== Toxoplasma gondii TPR repeat region protein (TGGT1_258100) ==

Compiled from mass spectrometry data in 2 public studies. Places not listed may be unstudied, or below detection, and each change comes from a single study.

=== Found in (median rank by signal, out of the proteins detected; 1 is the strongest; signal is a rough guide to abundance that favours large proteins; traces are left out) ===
* tachyzoites	rank 2200 of 5300 (1 study)

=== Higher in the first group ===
* iron depletion (deferoxamine) vs control, in Toxoplasma gondii GT1 tachyzoites purified from infected human foreskin fibroblast cultures: 1.5× (n=3)

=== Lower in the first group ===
* 1% oxygen vs 21% oxygen, in parasites with wild-type TgPRO, in Toxoplasma gondii tachyzoites (RH dKU80 background) complemented with TgPRO, grown in human fibroblasts and isolated: 1.5× (n=3)